## Macaca mulatta PAFAH1B3 – Platelet-activating factor acetylhydrolase IB subunit alpha1 [F7GVZ1]

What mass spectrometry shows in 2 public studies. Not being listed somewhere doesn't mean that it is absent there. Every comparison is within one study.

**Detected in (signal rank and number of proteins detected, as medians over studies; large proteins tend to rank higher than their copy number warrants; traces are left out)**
  pituitary gland	no. 340 of 7200 (1 study)
  hypothalamus	no. 400 of 6100 (1 study)
  spleen	no. 530 of 6400 (1 study)
  ovary	no. 450 of 4400 (1 study)
  skin of back	no. 550 of 5300 (1 study)
  hippocampus	no. 620 of 5800 (1 study)
  frontal pole	no. 680 of 6000 (1 study)
  thymus	no. 740 of 6800 (1 study)
  supramarginal gyrus	no. 700 of 6200 (1 study)
  superior temporal gyrus	no. 700 of 6000 (1 study)
  uterus	no. 630 of 4800 (1 study)
  adrenal gland	no. 800 of 7100 (1 study)
  stomach	no. 830 of 6600 (1 study)
  lung	no. 840 of 6200 (1 study)
  cecum	no. 910 of 6500 (1 study)
  thyroid gland	no. 930 of 5000 (1 study)
  kidney	no. 1100 of 5900 (1 study)
  aortic arch	no. 1200 of 4800 (1 study)
  entorhinal cortex	no. 620 of 1300 (1 study)
  primary visual cortex	no. 660 of 1200 (1 study)
  femoral artery	no. 1100 of 3500 (1 study)
  dorsolateral prefrontal cortex	no. 720 of 1100 (1 study)
  carotid artery	no. 1500 of 4500 (1 study)
  duodenum	no. 2000 of 5900 (1 study)
  pancreas	no. 1900 of 5300 (1 study)
  liver	no. 2400 of 4900 (1 study)